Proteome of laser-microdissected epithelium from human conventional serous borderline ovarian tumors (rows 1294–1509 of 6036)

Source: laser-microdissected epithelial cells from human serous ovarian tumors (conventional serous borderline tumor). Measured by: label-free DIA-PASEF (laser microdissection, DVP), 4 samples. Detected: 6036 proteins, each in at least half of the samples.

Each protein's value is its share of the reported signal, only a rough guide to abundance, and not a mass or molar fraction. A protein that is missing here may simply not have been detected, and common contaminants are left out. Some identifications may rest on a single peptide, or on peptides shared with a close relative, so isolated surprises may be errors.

rank	gene name	name	abundance (ppm)	seen in
1294	DBT	Lipoamide acyltransferase component of branched-chain alpha-keto acid dehydrogenase complex, mitochondrial	100	4/4
1295	RALA	Ras-related protein Ral-A	100	4/4
1296	PELP1	Proline-, glutamic acid- and leucine-rich protein 1	100	4/4
1297	HACD3	Very-long-chain (3R)-3-hydroxyacyl-CoA dehydratase 3	100	4/4
1298	CHMP1B	Charged multivesicular body protein 1b	100	4/4
1299	PRKAR1A	cAMP-dependent protein kinase type I-alpha regulatory subunit	100	4/4
1300	PRPF3	U4/U6 small nuclear ribonucleoprotein Prp3	100	4/4
1301	ACAD9	Complex I assembly factor ACAD9, mitochondrial	100	4/4
1302	NDUFS2	NADH dehydrogenase [ubiquinone] iron-sulfur protein 2, mitochondrial	100	4/4
1303	ATP2B2	Plasma membrane calcium-transporting ATPase 2	100	2/4
1304	HELZ2	3'-5' exoribonuclease HELZ2	100	4/4
1305	POLR2E	DNA-directed RNA polymerases I, II, and III subunit RPABC1	100	4/4
1306	SUCLA2	Succinate--CoA ligase [ADP-forming] subunit beta, mitochondrial	100	4/4
1307	NUP98	Nuclear pore complex protein Nup98-Nup96	100	4/4
1308	TRIM23	E3 ubiquitin-protein ligase TRIM23	100	4/4
1309	CYC1	Cytochrome c1, heme protein, mitochondrial	100	4/4
1310	SRP72	Signal recognition particle subunit SRP72	100	4/4
1311	NDUFB2	NADH dehydrogenase [ubiquinone] 1 beta subcomplex subunit 2, mitochondrial	100	4/4
1312	LZTFL1	Leucine zipper transcription factor-like protein 1	100	4/4
1313	TRAPPC3	Trafficking protein particle complex subunit 3	100	4/4
1314	BAG6	Large proline-rich protein BAG6	100	4/4
1315	SRSF9	Serine/arginine-rich splicing factor 9	99	4/4
1316	SPCS3	Signal peptidase complex subunit 3	99	4/4
1317	NCALD	Neurocalcin-delta	99	4/4
1318	PSMD1	26S proteasome non-ATPase regulatory subunit 1	99	4/4
1319	ACSL3	Fatty acid CoA ligase Acsl3	99	4/4
1320	CSNK2B	Casein kinase II subunit beta	99	4/4
1321	CPAP	Centrosomal P4.1-associated protein	99	4/4
1322	ECI1	Enoyl-CoA delta isomerase 1, mitochondrial	99	4/4
1323	IFT27	Intraflagellar transport protein 27 homolog	99	4/4
1324	RO60	RNA-binding protein RO60	99	4/4
1325	STEEP1	STING ER exit protein	98	4/4
1326	ANKS1B	Ankyrin repeat and sterile alpha motif domain-containing protein 1B	98	3/4
1327	ACTL6A	Actin-like protein 6A	98	4/4
1328	EMC1	ER membrane protein complex subunit 1	98	4/4
1329	VPS29	Vacuolar protein sorting-associated protein 29	98	4/4
1330	MYG1	MYG1 exonuclease	98	4/4
1331	NUP210	Nuclear pore membrane glycoprotein 210	98	4/4
1332	NTPCR	Cancer-related nucleoside-triphosphatase	98	4/4
1333	ABLIM1	Actin-binding LIM protein 1	97	4/4
1334	ACAT2	Acetyl-CoA acetyltransferase, cytosolic	97	4/4
1335	COL6A1	Collagen alpha-1(VI) chain	97	4/4
1336	SMS	Spermine synthase	97	4/4
1337	TICAM2/TMED7	TIR domain-containing adapter molecule 2	97	4/4
1338	SRM	Spermidine synthase	97	4/4
1339	PI4KA	Phosphatidylinositol 4-kinase alpha	97	4/4
1340	WARS1	Tryptophan--tRNA ligase, cytoplasmic	97	4/4
1341	RRP9	U3 small nucleolar RNA-interacting protein 2	97	4/4
1342	GMDS	GDP-mannose 4,6 dehydratase	97	4/4
1343	PTPA	Serine/threonine-protein phosphatase 2A activator	97	4/4
1344	WDR54	WD repeat-containing protein 54	96	4/4
1345	ESYT2	Extended synaptotagmin-2	96	4/4
1346	KPNA4	Importin subunit alpha-3	96	4/4
1347	FKBP9	Peptidyl-prolyl cis-trans isomerase FKBP9	96	4/4
1348	BCKDHA	2-oxoisovalerate dehydrogenase subunit alpha, mitochondrial	96	4/4
1349	YBX1	Y-box-binding protein 1	96	4/4
1350	DCXR	L-xylulose reductase	96	4/4
1351	EIF3G	Eukaryotic translation initiation factor 3 subunit G	96	4/4
1352	RPE	Ribulose-phosphate 3-epimerase	96	4/4
1353	FKBP4	Peptidyl-prolyl cis-trans isomerase FKBP4	96	4/4
1354	RDH14	Retinol dehydrogenase 14	96	4/4
1355	SERPINH1	Serpin H1	95	4/4
1356	AARS1	Alanine--tRNA ligase, cytoplasmic	95	4/4
1357	PALS2	Protein PALS2	95	4/4
1358	RBM12	RNA-binding protein 12	95	4/4
1359	DGLUCY	D-glutamate cyclase, mitochondrial	95	4/4
1360	TM9SF4	Transmembrane 9 superfamily member 4	95	4/4
1361	RPA2	Replication protein A 32 kDa subunit	95	4/4
1362	TSG101	Tumor susceptibility gene 101 protein	95	4/4
1363	LRRFIP1	Leucine-rich repeat flightless-interacting protein 1	95	4/4
1364	RPS12	Small ribosomal subunit protein eS12	95	4/4
1365	COPG2	Coatomer subunit gamma-2	94	4/4
1366	SCRIB	Protein scribble homolog	94	4/4
1367	LGALS9	Galectin-9	94	4/4
1368	CHLSN	Protein cholesin	94	4/4
1369	SEPTIN8	Septin-8	94	4/4
1370	RBM17	Splicing factor 45	94	4/4
1371	PABPC4	Polyadenylate-binding protein 4	94	4/4
1372	ETF1	Eukaryotic peptide chain release factor subunit 1	94	4/4
1373	DNAJC8	DnaJ homolog subfamily C member 8	94	4/4
1374	PITRM1	Presequence protease, mitochondrial	94	4/4
1375	MYO6	Unconventional myosin-VI	93	4/4
1376	NFIC	Nuclear factor 1 C-type	93	4/4
1377	SLC25A6	ADP/ATP translocase 3	93	4/4
1378	NLRX1	NLR family member X1	93	4/4
1379	TCIRG1	V-type proton ATPase 116 kDa subunit a 3	93	4/4
1380	APOD	Apolipoprotein D	93	4/4
1381	OCIAD1	OCIA domain-containing protein 1	93	4/4
1382	PSIP1	PC4 and SFRS1-interacting protein	93	4/4
1383	NDUFA2	NADH dehydrogenase [ubiquinone] 1 alpha subcomplex subunit 2	93	4/4
1384	OPA1	Dynamin-like GTPase OPA1, mitochondrial	93	4/4
1385	TUBB6	Tubulin beta-6 chain	93	4/4
1386	VPS36	Vacuolar protein-sorting-associated protein 36	92	4/4
1387	ZNF326	DBIRD complex subunit ZNF326	92	4/4
1388	LMF2	Lipase maturation factor 2	92	4/4
1389	EIF4E	Eukaryotic translation initiation factor 4E	92	4/4
1390	PKLR	Pyruvate kinase PKLR	92	4/4
1391	SLC30A1	Proton-coupled zinc antiporter SLC30A1	92	4/4
1392	SFXN1	Sideroflexin-1	92	4/4
1393	PFKL	ATP-dependent 6-phosphofructokinase, liver type	92	4/4
1394	CNN2	Calponin-2	92	4/4
1395	PDXDC1	Pyridoxal-dependent decarboxylase domain-containing protein 1	92	4/4
1396	CCDC175	Coiled-coil domain-containing protein 175	92	4/4
1397	ADD3	Gamma-adducin	91	4/4
1398	NSFL1C	NSFL1 cofactor p47	91	4/4
1399	RBM3	RNA-binding protein 3	91	4/4
1400	GALK1	Galactokinase	91	4/4
1401	SLC25A4	ADP/ATP translocase 1	91	4/4
1402	PGRMC2	Membrane-associated progesterone receptor component 2	91	4/4
1403	HEXA	Beta-hexosaminidase subunit alpha	91	4/4
1404	CUL4B	Cullin-4B	91	4/4
1405	DPM1	Dolichol-phosphate mannosyltransferase subunit 1	90	4/4
1406	RRP1	Ribosomal RNA processing protein 1 homolog A	90	4/4
1407	TOMM70	Mitochondrial import receptor subunit TOM70	90	4/4
1408	PDIA5	Protein disulfide-isomerase A5	90	4/4
1409	GMPPB	Mannose-1-phosphate guanylyltransferase catalytic subunit beta	90	4/4
1410	STOM	Stomatin	90	4/4
1411	POLDIP3	Polymerase delta-interacting protein 3	90	4/4
1412	GDI1	Rab GDP dissociation inhibitor alpha	90	4/4
1413	NNT	NAD(P) transhydrogenase, mitochondrial	90	4/4
1414	COL3A1	Collagen alpha-1(III) chain	90	4/4
1415	DDX54	ATP-dependent RNA helicase DDX54	89	4/4
1416	ARFIP1	Arfaptin-1	89	4/4
1417	COL6A2	Collagen alpha-2(VI) chain	89	4/4
1418	USP5	Ubiquitin carboxyl-terminal hydrolase 5	89	4/4
1419	DENR	Density-regulated protein	89	4/4
1420	COPS3	COP9 signalosome complex subunit 3	89	4/4
1421	MRPL12	Large ribosomal subunit protein bL12m	89	4/4
1422	RPA3	Replication protein A 14 kDa subunit	89	4/4
1423	CYB5B	Cytochrome b5 type B	89	4/4
1424	HSD17B8	(3R)-3-hydroxyacyl-CoA dehydrogenase	89	4/4
1425	ALDH6A1	Methylmalonate-semialdehyde/malonate-semialdehyde dehydrogenase [acylating], mitochondrial	89	4/4
1426	GTPBP1	GTP-binding protein 1	89	4/4
1427	ISOC1	Isochorismatase domain-containing protein 1	88	4/4
1428	MSH2	DNA mismatch repair protein Msh2	88	4/4
1429	RALB	Ras-related protein Ral-B	88	4/4
1430	NUDCD2	NudC domain-containing protein 2	88	4/4
1431	MRPL47	Large ribosomal subunit protein uL29m	88	4/4
1432	RANBP2	E3 SUMO-protein ligase RanBP2	88	4/4
1433	MORC2	ATPase MORC2	88	4/4
1434	SNX2	Sorting nexin-2	88	4/4
1435	PSMD9	26S proteasome non-ATPase regulatory subunit 9	88	4/4
1436	FAM98B	Protein FAM98B	88	4/4
1437	TIMM9	Mitochondrial import inner membrane translocase subunit Tim9	88	4/4
1438	CUL5	Cullin-5	88	4/4
1439	ALCAM	CD166 antigen	87	4/4
1440	MRPS34	Small ribosomal subunit protein mS34	87	4/4
1441	FAM120A	Constitutive coactivator of PPAR-gamma-like protein 1	87	4/4
1442	PPP1R12A	Protein phosphatase 1 regulatory subunit 12A	87	4/4
1443	ALDOC	Fructose-bisphosphate aldolase C	87	4/4
1444	EIF2S2	Eukaryotic translation initiation factor 2 subunit 2	87	4/4
1445	GIPC1	PDZ domain-containing protein GIPC1	87	4/4
1446	CRACR2B	EF-hand calcium-binding domain-containing protein 4A	87	3/4
1447	PNP	Purine nucleoside phosphorylase	87	4/4
1448	CLPP	ATP-dependent Clp protease proteolytic subunit, mitochondrial	87	4/4
1449	SERPINA3	Alpha-1-antichymotrypsin	87	4/4
1450	FEN1	Flap endonuclease 1	87	4/4
1451	LBR	Delta(14)-sterol reductase LBR	87	4/4
1452	RIOX1	Ribosomal oxygenase 1	87	4/4
1453	PLXNB2	Plexin-B2	87	4/4
1454	SAMM50	Sorting and assembly machinery component 50 homolog	86	4/4
1455	SUPT16H	FACT complex subunit SPT16	86	4/4
1456	SLC35B2	Adenosine 3'-phospho 5'-phosphosulfate transporter 1	86	4/4
1457	CTNNBL1	Beta-catenin-like protein 1	86	4/4
1458	CDS2	Phosphatidate cytidylyltransferase 2	86	4/4
1459	BAZ1B	Tyrosine-protein kinase BAZ1B	86	4/4
1460	TECR	Very-long-chain enoyl-CoA reductase	86	4/4
1461	TBCB	Tubulin-folding cofactor B	86	4/4
1462	PTGS1	Prostaglandin G/H synthase 1	86	4/4
1463	ALG1	Chitobiosyldiphosphodolichol beta-mannosyltransferase	86	4/4
1464	COL4A1	Collagen alpha-1(IV) chain	85	4/4
1465	SLC25A22	Mitochondrial glutamate carrier 1	85	4/4
1466	RPRD1B	Regulation of nuclear pre-mRNA domain-containing protein 1B	85	4/4
1467	MEPCE	7SK snRNA methylphosphate capping enzyme	85	4/4
1468	SCAMP1	Secretory carrier-associated membrane protein 1	85	4/4
1469	COL18A1	Collagen alpha-1(XVIII) chain	85	4/4
1470	STMN1	Stathmin	85	4/4
1471	SEC23B	Protein transport protein Sec23B	85	4/4
1472	PHGDH	D-3-phosphoglycerate dehydrogenase	85	4/4
1473	PRPF40A	Pre-mRNA-processing factor 40 homolog A	85	4/4
1474	SAE1	SUMO-activating enzyme subunit 1	84	4/4
1475	EIF2B3	Translation initiation factor eIF2B subunit gamma	84	4/4
1476	EPCAM	Epithelial cell adhesion molecule	84	4/4
1477	PAK2	Serine/threonine-protein kinase PAK 2	84	4/4
1478	MRI1	Methylthioribose-1-phosphate isomerase	84	4/4
1479	ATXN2L	Ataxin-2-like protein	84	4/4
1480	CMAS	N-acylneuraminate cytidylyltransferase	84	4/4
1481	HMGB3	High mobility group protein B3	84	4/4
1482	IPO5	Importin-5	84	4/4
1483	AIP	AH receptor-interacting protein	84	4/4
1484	CLMN	Calmin	84	4/4
1485	NCKAP1	Nck-associated protein 1	84	4/4
1486	PITPNB	Phosphatidylinositol transfer protein beta isoform	84	4/4
1487	GNAS	Guanine nucleotide-binding protein G(s) subunit alpha isoforms short	84	4/4
1488	MRPL38	Large ribosomal subunit protein mL38	83	4/4
1489	TUBG1	Tubulin gamma-1 chain	83	4/4
1490	SUCLG2	Succinate--CoA ligase [GDP-forming] subunit beta, mitochondrial	83	4/4
1491	PCYT1A	Choline-phosphate cytidylyltransferase A	83	4/4
1492	SFXN3	Sideroflexin-3	83	4/4
1493	INF2	Inverted formin-2	83	4/4
1494	LIMA1	LIM domain and actin-binding protein 1	82	4/4
1495	TNKS1BP1	182 kDa tankyrase-1-binding protein	82	4/4
1496	UBE2D2	Ubiquitin-conjugating enzyme E2 D2	82	4/4
1497	RAB5A	Ras-related protein Rab-5A	82	4/4
1498	NOMO1	BOS complex subunit NOMO1	82	4/4
1499	UBAP2L	Ubiquitin-associated protein 2-like	82	4/4
1500	DCTN3	Dynactin subunit 3	82	4/4
1501	LAMB3	Laminin subunit beta-3	82	4/4
1502	MAPRE3	Microtubule-associated protein RP/EB family member 3	82	4/4
1503	SBDS	Ribosome maturation protein SBDS	82	4/4
1504	PPM1G	Protein phosphatase 1G	82	4/4
1505	G6PD	Glucose-6-phosphate 1-dehydrogenase	82	4/4
1506	ITGB6	Integrin beta-6	82	4/4
1507	ARPC1A	Actin-related protein 2/3 complex subunit 1A	81	4/4
1508	NELFB	Negative elongation factor B	81	4/4
1509	ENO2	Gamma-enolase	81	4/4